## CAT9 – Cationic amino acid transporter 9, chloroplastic in Arabidopsis thaliana

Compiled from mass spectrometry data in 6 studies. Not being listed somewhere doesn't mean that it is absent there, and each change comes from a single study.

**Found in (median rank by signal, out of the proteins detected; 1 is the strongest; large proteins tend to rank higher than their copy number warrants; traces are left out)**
  root  #2100 of 7100 (2 studies, 1800 to 2400)
  seed  #3700 of 7800 (1 study)

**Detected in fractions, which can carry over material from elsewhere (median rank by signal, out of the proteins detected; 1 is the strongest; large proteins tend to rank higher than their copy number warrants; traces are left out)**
  seed, polysomes  #660 of 5300 (1 study)
  root, plasma membrane  #1400 of 4800 (1 study)

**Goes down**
  roots of 11-day-old Arabidopsis thaliana seedlings | 10 mM KNO3 vs 1 mM KNO3, in Col-0 wild type | 1.5-fold (n=4)
  seeds of Arabidopsis thaliana accession Col-0 | imbibed (48 h) vs freshly harvested seeds, polysomal fraction | 6.6-fold (n=3)
  Arabidopsis thaliana plants | carbon starvation vs control with carbon, in atg5 knockout | 1.8-fold (n=4)
  Arabidopsis thaliana plants | nitrogen starvation vs control with nitrogen, in atg7 knockout | 1.6-fold (n=4)
  Arabidopsis thaliana plants | nitrogen starvation vs control with nitrogen, in atg8 nine-gene mutant | 1.8-fold (n=4)